== Mus musculus Lsm12, Protein LSM12 [Q9D0R8] ==

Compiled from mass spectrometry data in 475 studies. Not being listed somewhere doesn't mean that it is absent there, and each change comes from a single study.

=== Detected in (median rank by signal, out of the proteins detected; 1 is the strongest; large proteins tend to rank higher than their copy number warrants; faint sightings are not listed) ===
- hepatoma cells | rank 1000 of 8600 (1 study)
- neuroblastoma tumor | rank 1100 of 8200 (2 studies, 990 to 1200)
- Hepa 1-6 cells | rank 980 of 6100 (2 studies, 820 to 1100)
- pluripotent stem cells | rank 1100 of 7000 (1 study)
- forebrain excitatory neurons | rank 980 of 4700 (1 study)
- morula | rank 860 of 3300 (3 studies, 530 to 1000)
- mammary tumor cells | rank 810 of 2700 (1 study)
- hematopoietic progenitor cells | rank 1300 of 6600 (1 study)
- blastocyst | rank 1100 of 4300 (4 studies, 730 to 1400)
- renal proximal tubule cells | rank 780 of 2000 (1 study)
- blood progenitor cells | rank 1600 of 8300 (1 study)
- round spermatids | rank 1400 of 6100 (2 studies, 1100 to 1600)
- Renca cells | rank 540 of 920 (1 study)
- olfactory bulb | rank 1300 of 5200 (2 studies, 780 to 1800)
- adipose tissue | rank 1500 of 6500 (1 study)
- mIMCD-3 cells | rank 1300 of 5100 (2 studies, 940 to 1700)
- astrocytes | rank 1600 of 6800 (2 studies, 1300 to 1800)
- MEF cells | rank 1400 of 5100 (1 study)
- mast cells | rank 1500 of 6600 (1 study)
- cancer-associated fibroblasts | rank 1400 of 5500 (1 study)
- intestinal crypts | rank 1200 of 4100 (1 study)
- cardiac outflow tract | rank 1600 of 6200 (1 study)
- dentate gyrus | rank 1400 of 4700 (1 study)
- epididymal white adipose tissue | rank 1600 of 6200 (3 studies, 1000 to 2500)
- IMG microglial cells | rank 1800 of 7700 (2 studies, 1600 to 2100)
- Neuro-2a cells | rank 1800 of 6900 (3 studies, 1100 to 1900)
- tenocytes | rank 1700 of 6200 (1 study)
- γδT17 cells | rank 1700 of 6100 (1 study)
- CD8+ T cells | rank 1800 of 6600 (13 studies, middle half 940 to 2300)
- pancreatic epithelial cells | rank 1600 of 5400 (1 study)
- spinal cord macrophages | rank 2000 of 8400 (1 study)
- embryonic cerebral cortex | rank 1700 of 6200 (2 studies, 1100 to 2400)
- embryonic fibroblasts | rank 1800 of 6400 (21 studies, middle half 1400 to 2500)
- hypothalamus | rank 1800 of 6300 (5 studies, 1600 to 3700)
- testis | rank 1700 of 5900 (7 studies, 820 to 3400)
- C2C12 myotubes | rank 1700 of 5400 (2 studies, 1400 to 2000)
- calvarial osteoblasts | rank 1600 of 4800 (1 study)
- leukemia stem cells | rank 1800 of 6100 (2 studies, 1100 to 2500)
- Pfa1 cells | rank 1500 of 4100 (1 study)
- activated splenocytes | rank 1700 of 5000 (1 study)
- cerebellum | rank 2000 of 6700 (4 studies, 1500 to 2400)
- dorsal root ganglion | rank 2100 of 7900 (3 studies, 1200 to 2600)
- frontal cortex | rank 1800 of 5400 (2 studies, 1700 to 1900)
- activated B cells | rank 2100 of 7800 (2 studies, 2100 to 2200)
- Paneth cells (Mus musculus with Salmonella enterica) | rank 1700 of 4600 (1 study)
- AML12 cells | rank 1900 of 5800 (2 studies, 1300 to 2500)
- BMA3.1A7 cells | rank 1800 of 5500 (1 study)
- neural stem cells | rank 1600 of 4000 (3 studies, 1000 to 1700)
- Paneth cells | rank 1700 of 4600 (1 study)
- splenic red pulp macrophages | rank 2000 of 6400 (1 study)
- paw skin | rank 2100 of 6900 (2 studies)
- cortical cultures (Mus musculus with Human alphaherpesvirus 1) | rank 1600 of 4100 (1 study)
- pericytes | rank 1800 of 5000 (1 study)
- gastruloids | rank 1800 of 5000 (1 study)
- Ba/F3 cells | rank 1800 of 4900 (3 studies, 1300 to 2600)
- small cell lung cancer cells | rank 1900 of 5700 (1 study)
- B16-F10 cells | rank 2200 of 7400 (1 study)
- primary neurons | rank 2400 of 9200 (1 study)
- immortalized macrophages | rank 1500 of 3400 (2 studies, 550 to 2400)
- primary myoblasts | rank 1800 of 5000 (2 studies, 1400 to 2200)
- bEnd.3 cells | rank 1900 of 5300 (2 studies, 1400 to 2400)
- retinal progenitor cells | rank 1800 of 4700 (1 study)
- nucleus pulposus | rank 1700 of 4300 (1 study)
- spermatogonia | rank 2200 of 7300 (1 study)
- pancreatic cancer cells | rank 2200 of 7100 (1 study)
- colon | rank 2400 of 8200 (4 studies, 900 to 3600)
- hippocampal neurons | rank 2300 of 7300 (2 studies, 1700 to 2900)
- cortical neurons | rank 2000 of 5500 (7 studies, 1400 to 4100)
- pancreas | rank 2300 of 7400 (2 studies)
- embryonic stem cells | rank 1900 of 4900 (24 studies, middle half 1200 to 2400)
- MH22a cells | rank 2200 of 6300 (1 study)
- ovary | rank 2300 of 6900 (2 studies, 1200 to 3300)
- cortex | rank 2200 of 6700 (1 study)
- BV-2 cells | rank 2100 of 6100 (4 studies, 1300 to 4100)
- cortical cultures | rank 1800 of 4200 (1 study)
- cultured hippocampal neurons | rank 1800 of 4400 (1 study)
- cultured microglia | rank 2300 of 7000 (1 study)
- Pfa1 embryonic fibroblasts | rank 1200 of 1900 (1 study)
- iKras PDAC cells | rank 2000 of 5100 (1 study)
- small intestine | rank 2200 of 6000 (2 studies, 2100 to 2200)
- spinal cord neural stem cells | rank 2100 of 5400 (1 study)
- cytotoxic T cells | rank 2300 of 6600 (5 studies, 1300 to 3200)
- CT26 cells | rank 1300 of 2100 (1 study)
- spermatocytes | rank 2400 of 7000 (1 study)
- cerebral cortex | rank 2400 of 6700 (8 studies, middle half 1600 to 2900)
- microglia | rank 2300 of 6300 (7 studies, 1000 to 3800)
- heart left ventricle | rank 1900 of 4200 (3 studies, 1600 to 2900)
- muscle stem cells | rank 2300 of 5900 (2 studies, 2100 to 2500)
- Th17 cells | rank 1700 of 3100 (1 study)
- bone marrow-derived dendritic cells | rank 1700 of 3200 (1 study)
- pre-B cells | rank 1600 of 3000 (2 studies, 1600 to 1700)
- cortical GFP-negative cells | rank 2000 of 4700 (1 study)
- brown adipose tissue | rank 2300 of 6000 (5 studies, 2000 to 3200)
- granulosa cells | rank 1700 of 3200 (1 study)
- CD4+ T cells | rank 2500 of 7100 (7 studies, 1000 to 3300)
- Th2 cells | rank 2500 of 7200 (2 studies, 1500 to 3600)
- bone marrow-derived macrophages | rank 2400 of 6200 (8 studies, middle half 2100 to 2900)
- lens | rank 1700 of 3200 (1 study)
- AML cells | rank 2300 of 5600 (1 study)
- NIH-3T3 cells | rank 2100 of 4900 (7 studies, 760 to 3200)
- C2C12 cells | rank 2400 of 6100 (2 studies, 2200 to 2500)
- lung | rank 2600 of 7000 (9 studies, middle half 1500 to 3100)
- T cells | rank 2400 of 6100 (3 studies, 1700 to 3100)
- muscle | rank 1800 of 3500 (2 studies, 1500 to 2100)
- GT1-7 cells | rank 1900 of 3700 (1 study)
- spinal cord stem cell cultures | rank 2200 of 4900 (1 study)
- liver sinusoidal endothelial cells | rank 2500 of 6500 (1 study)
- spinal cord | rank 2300 of 5400 (2 studies, 1600 to 2900)
- hippocampal CA pyramidal cell layer | rank 1900 of 3800 (1 study)
- natural killer cells | rank 2100 of 4600 (2 studies, 1700 to 2600)
- kidney medullary cells | rank 2000 of 4200 (1 study)
- bone marrow | rank 2700 of 7600 (2 studies, 2600 to 2900)
- embryo | rank 2400 of 5700 (1 study)
- NCU10K cells | rank 1900 of 3600 (1 study)
- Hoxb8-derived macrophages | rank 2300 of 5100 (2 studies, 2100 to 2500)
- sciatic nerve | rank 2600 of 6700 (4 studies, 2000 to 3500)
- muscle-tendon junction | rank 1900 of 3400 (1 study)
- reticulocytes | rank 1700 of 2700 (1 study)
- head | rank 2400 of 5800 (1 study)
- CGR8 cells | rank 2500 of 6000 (1 study)
- intestinal organoids | rank 2400 of 5300 (2 studies, 1600 to 3100)
- neural retina | rank 2600 of 6200 (2 studies, 2100 to 3000)
- gonadal adipose tissue | rank 2600 of 6400 (1 study)
- CLU177 cells | rank 2100 of 4100 (1 study)
- LM3 cells | rank 2500 of 5800 (1 study)
- heart | rank 2200 of 4700 (14 studies, middle half 1800 to 2800)
- RAW264.7 cells (Mus musculus with Streptococcus suis) | rank 1700 of 2800 (1 study)
- jejunum | rank 2900 of 7600 (2 studies, 2000 to 3700)
- inhibitory forebrain neurons | rank 2000 of 3800 (1 study)
- soleus muscle | rank 2300 of 4900 (2 studies, 1600 to 3000)
- anterior presomitic mesoderm | rank 2900 of 7500 (1 study)
- somites | rank 2900 of 7500 (1 study)
- striatum | rank 2700 of 6500 (5 studies, 1700 to 4800)
- hippocampus | rank 2500 of 5500 (21 studies, middle half 1900 to 3100)
- immortalized bone marrow-derived macrophages | rank 2200 of 4400 (5 studies, 1400 to 2600)
- large intestine | rank 2900 of 7300 (1 study)
- visceral adipose tissue | rank 2700 of 6300 (2 studies, 1200 to 4200)
- bone marrow pro/pre-B cells | rank 2200 of 4200 (1 study)
- ML-1 cells | rank 2800 of 7000 (1 study)
- liver | rank 2600 of 5700 (48 studies, middle half 1900 to 3000)
- intestinal epithelial cells | rank 2900 of 7300 (1 study)
- spleen | rank 2900 of 7000 (10 studies, middle half 2400 to 3300)
- posterior presomitic mesoderm | rank 3000 of 7400 (1 study)
- subcutaneous white adipose tissue | rank 2700 of 6100 (3 studies, 1100 to 3800)
- dentate gyrus granule cell layer | rank 2100 of 3700 (1 study)
- glomeruli | rank 3400 of 9700 (1 study)
- MutuDC cells | rank 2800 of 6400 (1 study)
- T-cell blasts | rank 2300 of 4100 (1 study)
- left ventricle | rank 2400 of 4800 (5 studies, 1600 to 3200)
- J774A.1 cells | rank 2700 of 5900 (1 study)
- induced regulatory T cells | rank 2200 of 3800 (1 study)
- macrophages | rank 2600 of 5500 (2 studies, 2200 to 3000)
- subcutaneous adipose tissue | rank 2800 of 6200 (2 studies, 1600 to 4000)
- brain | rank 2800 of 6000 (24 studies, middle half 2200 to 3200)
- left atrium | rank 2600 of 5500 (1 study)
- hepatocytes | rank 2900 of 6600 (3 studies, 880 to 4500)
- pancreatic cancer organoids | rank 2600 of 5100 (1 study)
- diaphragm | rank 2800 of 6100 (1 study)
- LLC cells | rank 2700 of 5500 (1 study)
- lung tumor | rank 2700 of 5500 (1 study)
- kidney | rank 2800 of 5900 (15 studies, middle half 2100 to 3500)
- colon epithelial cells | rank 2800 of 5800 (4 studies, 2600 to 3800)
- bone marrow inflammatory monocytes | rank 3000 of 6700 (1 study)
- pancreatic islets | rank 3100 of 7200 (4 studies, 2800 to 3400)
- stomach | rank 3200 of 7700 (3 studies, 2600 to 4600)
- Hoxb8 progenitor cells | rank 2600 of 4800 (1 study)
- retina | rank 2600 of 4800 (7 studies, 1200 to 4000)
- 3T3-L1 adipocytes | rank 2100 of 3000 (1 study)
- cortico-hippocampal neurons | rank 2300 of 3800 (1 study)
- thoracic aorta | rank 3400 of 7900 (1 study)
- alveolar macrophages | rank 2400 of 4000 (1 study)
- RAW264.7 cells | rank 2800 of 5300 (3 studies, 1700 to 3300)
- naive CD8+ T cells | rank 2700 of 4700 (2 studies, 2600 to 2700)
- bone marrow neutrophils | rank 2400 of 3700 (2 studies)
- nucleus accumbens | rank 2900 of 5400 (1 study)
- skeletal muscle | rank 2400 of 3700 (8 studies, middle half 1900 to 2500)
- peritoneal macrophages | rank 3300 of 6800 (1 study)
- E0771 cells | rank 3100 of 6000 (1 study)
- Y1 cells | rank 2300 of 3400 (1 study)
- glomerulus | rank 3400 of 7200 (2 studies, 2600 to 4200)
- lymph node T cells | rank 3400 of 7000 (1 study)
- late 2-cell embryo | rank 2900 of 5200 (2 studies, 2700 to 3100)
- quadriceps muscle | rank 2600 of 4200 (2 studies, 1900 to 3300)
- right atrium | rank 3000 of 5500 (1 study)
- fibroblasts | rank 3300 of 6400 (2 studies, 2800 to 3700)
- submandibular gland | rank 2500 of 3900 (1 study)
- sublingual gland | rank 2600 of 3900 (1 study)
- lung neutrophils | rank 2600 of 3800 (1 study)
- brain endothelial cells | rank 2900 of 4900 (4 studies, 1500 to 3800)
- prefrontal cortex | rank 3400 of 6300 (2 studies, 3100 to 3600)
- neocortex | rank 3000 of 5100 (1 study)
- right ventricle | rank 3000 of 4900 (3 studies, 2500 to 3300)
- forebrain | rank 3800 of 7600 (1 study)
- gonadal white adipocytes | rank 3800 of 7600 (1 study)
- colon epithelium (Mus musculus with Citrobacter rodentium) | rank 3500 of 6300 (1 study)
- hippocampal graft (Homo sapiens with Mus musculus) | rank 3900 of 7600 (1 study)
- liver-recruited macrophages | rank 3100 of 4600 (1 study)
- small intestine epithelium | rank 3100 of 4900 (1 study)
- preosteoclasts | rank 3400 of 5600 (1 study)
- mini-oocytes | rank 3500 of 6000 (1 study)
- preCFU-E bone marrow progenitors | rank 3000 of 4400 (1 study)
- corpus callosum | rank 3300 of 5100 (2 studies, 2900 to 3700)
- aorta | rank 3200 of 4800 (1 study)
- B cells | rank 3900 of 7000 (2 studies, 3600 to 4300)
- forearm bone | rank 3800 of 6400 (1 study)
- spleen B cells | rank 3700 of 5900 (2 studies, 3500 to 3900)
- femur | rank 3800 of 6200 (1 study)
- thalamus | rank 4700 of 8800 (1 study)
- pelvis | rank 3900 of 6100 (1 study)
- intestine | rank 4000 of 6200 (2 studies, 2500 to 5400)
- skin fibroblasts | rank 3700 of 5400 (1 study)
- B16 cells | rank 3900 of 5600 (1 study)
- proximal colon | rank 4000 of 5900 (1 study)
- distal colon | rank 4100 of 6000 (1 study)
- lung fibroblasts | rank 4600 of 7100 (1 study)

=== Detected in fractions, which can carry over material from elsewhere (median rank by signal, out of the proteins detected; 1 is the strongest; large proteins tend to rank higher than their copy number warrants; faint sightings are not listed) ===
- stem cells, chromatin | rank 690 of 4300 (1 study)
- liver, extracellular matrix | rank 640 of 2800 (1 study)
- J774 macrophages, light membranes | rank 870 of 3100 (1 study)
- brain microvessels, microvascular fragments | rank 1500 of 9100 (1 study)
- mesothelial cells, cytosol | rank 1000 of 4200 (1 study)
- cerebral cortex, cytosol | rank 1500 of 8200 (1 study)
- bone marrow, cytoplasm | rank 1500 of 7300 (1 study)
- cortical neuron soma, soma | rank 1500 of 5800 (1 study)
- embryonic stem cells, nucleus | rank 1200 of 4200 (1 study)
- small intestinal epithelial cells, cytosol | rank 1400 of 4900 (1 study)
- hippocampus, cytosol | rank 1900 of 7800 (1 study)
- striatum, synaptosomes | rank 2100 of 7800 (1 study)

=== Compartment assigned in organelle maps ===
- 40s ribosomal subunit | E14TG2a cells
- 40S ribosome | E14TG2a cells

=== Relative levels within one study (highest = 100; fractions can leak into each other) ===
- blastocyst 100, morula 76, 8-cell embryo 50, 4-cell embryo 21, down to MII oocytes 12
- paw skin 100, dorsal root ganglion 98, dorsal spinal cord 62, sciatic nerve 46
- fractions of neural stem cells: cytosol 100, whole 62, nucleus 14
- fractions of 4T1 cells: large extracellular vesicles 100, small extracellular vesicles 95, 2800 g pellet 76, blebbisomes 63, down to motile vesicles 15

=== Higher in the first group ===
- mouse oocytes and preimplantation embryos | 8-cell embryo vs 4-cell embryo | 2.4x (n=3)
- whole aorta of Srf-floxed mice treated with tamoxifen | angiotensin II infusion vs no angiotensin II, in control mice | 1.6x (n=6)
- primary B cells from mouse lymph nodes, activated in culture | LPS + IL-4 stimulation vs naive | 4x (n=3)
- primary B cells from mouse lymph nodes | activated vs naive | 3.2x (n=3)
- CD19+ B cells sorted from lymph nodes of adult C57BL/6 mice | LPS and IL-4 (24 h) vs naive | 2.1x (n=3)
- B cells purified from lymph nodes of adult C57BL/6 mice | anti-CD40 (40 h) vs naive | 2x (n=3)
- B cells purified from lymph nodes of adult C57BL/6 mice | anti-CD40 + IL-4 (40 h) vs naive | 3.1x (n=3)
- B cells purified from lymph nodes of adult C57BL/6 mice | anti-IgM (40 h) vs naive | 2.5x (n=3)
- B cells purified from lymph nodes of adult C57BL/6 mice | anti-IgM + anti-CD40 (40 h) vs naive | 2.9x (n=3); this study has 2 more such comparisons
- blastocysts from C57BL/6J female x PWK/PhJ male mice, cultured in vitro from 8-cell embryos vs full-grown oocytes of C57BL/6J female mice | blastocyst vs full-grown oocyte | quantified only in Blastocyst (n=2)
- membrane fraction of bone marrow cells from INR leukemic mice co-cultured with bone marrow endothelial cells | Compound 27 Elovl1 inhibitor (7 days) vs vehicle | 2x (n=3)
- CD8+ T cells from wild-type mice | CD3/CD28 stimulation for 48 h vs not stimulated, Foxk1 knockout | 2.1x (n=4)
- gastrocnemius muscle of adult male mice | COX10 knockout vs wild type | 2.1x (n=3)
- inguinal white adipose tissue of adult male C57BL/6J mice | high-fat diet-induced obesity vs chow-fed control | 2.2x (n=5)
- cultured primary mouse mast cells | IgE and IL-4 vs untreated | 1.7x (n=4)
- mouse MBEC4 brain microvascular endothelial cells | low arginine vs normal arginine medium, both with DMSO | 1.6x (n=3)
- mouse MBEC4 brain microvascular endothelial cells | low arginine vs normal arginine medium, both with GCN2iB | 1.7x (n=3)
- oocyte-like cells (mini-oocytes) induced in culture from mouse embryonic stem cells vs fully grown oocytes collected from ovaries of mice | 4F mini-oocytes (day 21) vs in vivo fully grown oocytes | 2.2x (n=3)
- oocyte-like cells (mini-oocytes) induced in culture from mouse embryonic stem cells vs fully grown oocytes collected from ovaries of mice | 8F mini-oocytes (day 21) vs in vivo fully grown oocytes | 2.1x (n=3)
- mouse oocytes and pre-implantation embryos, zona pellucida removed | morula vs 8-cell embryo | quantified only in Morula (n=2)
- mouse NIH-3T3 fibroblasts | valinomycin with oleic acid vs valinomycin alone | 2.1x (n=3)
- oocytes isolated from mouse ovaries | postnatal day 5 vs day 2 | 2.3x (n=6)
- sorted blood reticulocytes of mice | Ube2h conditional knockout (Vav1-Cre) vs wild type | 2.5x (n=3)
- sorted blood reticulocytes of mice | Maea conditional knockout (Vav1-Cre) vs wild type | 3.2x (n=2)

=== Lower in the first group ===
- single pre-implantation mouse embryos | mTOR inhibitor (2 days) vs normal E4.5 | 1.5x (n=5)
- EpCAM+ colonic epithelial cells sorted from distal colon of C57BL/6 mice | CRM12 C. rodentium-attached cells (6 dpi) vs uninfected | 1.4x (n=3)
- oocytes isolated from mouse ovaries | postnatal day 15 vs day 10 | 7.9x (n=6)

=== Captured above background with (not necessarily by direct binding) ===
- immunoprecipitates from the cytoplasmic fraction of mouse B16 melanoma cells | anti-EZH2 pull-down vs IgG control | quantified only in EZH2 IP (n=3)
- streptavidin pull-downs of BirA*-fusion proximity labeling in mouse embryonic fibroblasts (MEFs) | BirA*-Roquin-1 pull-down vs BirA* alone | 17x (n=4)
- anti-FLAG pull-downs from Eif4a2-knockout mouse embryonic stem cells | FLAG-Eif4a2 isoform 1 pull-down vs empty FLAG vector | 340x (n=3)
- anti-FLAG pull-downs from Eif4a2-knockout mouse embryonic stem cells | FLAG-Eif4a2 PTC pull-down vs empty FLAG vector | 4.1x (n=3)
- anti-ARID1A pull-downs from mouse embryonic stem cells vs anti-rabbit IgG pull-downs from mouse embryonic stem cells | anti-ARID1A pull-down vs rabbit IgG control | 8.8x (n=3)
- anti-DBT immunoprecipitates from heart lysates of mice | DBT antibody IP vs IgG IP, wild-type mice | quantified only in DBT IP WT (n=3)
- phagosome lumen proximity-labeling pull-downs from immortalized mouse bone marrow-derived macrophages | HRP-coated E. coli phagosome labeling vs unlabeled E. coli control | quantified only in HRP E. coli (n=3)
- anti-PROX1 and control IgG chromatin pull-downs from crosslinked nuclear extracts of liver of adult C57BL/6N mice | PROX1 pull-down vs control IgG | quantified only in PROX1 (n=4)
- co-immunoprecipitations from mouse N2A cells expressing HA-tagged human SFPQ variants or empty vector | wild-type SFPQ pull-down vs empty vector | 3.6x (n=4)
- co-immunoprecipitations from mouse N2A cells expressing HA-tagged human SFPQ variants or empty vector | altSFPQ pull-down vs empty vector | 4.4x (n=4)
- co-immunoprecipitations from mouse N2A cells expressing HA-tagged human SFPQ variants or empty vector | NLS-truncated SFPQ pull-down vs empty vector | 4.2x (n=4)
- co-immunoprecipitations from mouse N2A cells expressing HA-tagged human SFPQ variants or empty vector | wild-type SFPQ pull-down vs empty vector, both under oxidative stress | 3.5x (n=4); this study has 2 more such comparisons

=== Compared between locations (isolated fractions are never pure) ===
- extracellular vesicles from mouse 4T1 breast cancer cells | MoVes vs small EVs | 4.6x lower (n=3)
- extracellular vesicles from mouse 4T1 breast cancer cells | MoVes vs large EVs | 6.7x lower (n=3)
- Mus musculus | isolated brain endothelial cells vs full brain tissue | 2.2x lower (n=4)
- Mus musculus | dorsal spinal cord vs dorsal root ganglia | 1.6x lower (n=6)
- Mus musculus | kidney vs brain | 1.3x lower (n=2)
- Mus musculus nuclear extract | lung vs liver, ZT7 | 1.7x lower (n=3)
- mouse neural stem cells | nucleus vs whole cell input | 3.9x lower (n=4)
- mouse neural stem cells | nucleus vs cytosol | 6.4x lower (n=4)
- Mus musculus T-cell blasts | exosomes vs parental cell lysate | 1.7x lower (n=3)
- Mus musculus T-cell blasts | CD8+ vs CD4+ T-cell blast lysate | 1.5x higher (n=3)
- soleus muscle of mice, dissected into parts | tendon vs central muscle | 3.5x lower (n=4)

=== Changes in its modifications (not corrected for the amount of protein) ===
- T75 phosphorylation (Q9D0R8): mouse 3T3-L1 adipocytes differentiated in culture | chronic insulin vs untreated, both insulin-stimulated | 1.8x higher (n=4)
- T75 phosphorylation (Q9D0R8): quiescent primary lung fibroblasts from mice, grown to confluence in culture | 450 mOsm/l medium vs 350 mOsm/l control, both at 37 °C | 1.3x lower (n=2)
- Y103 phosphotyrosine (Q9D0R8): mouse NMuMG mammary epithelial cells stably expressing the indicated construct | Fgfr2 lacking exon 18 vs full-length Fgfr2 | quantified only in Fgfr2-dE18 (n=3)
- Y8 phosphotyrosine (Q9D0R8): mouse NMuMG mammary epithelial cells stably expressing the indicated construct | Fgfr2 lacking exon 18 vs full-length Fgfr2 | 2.4x higher (n=3)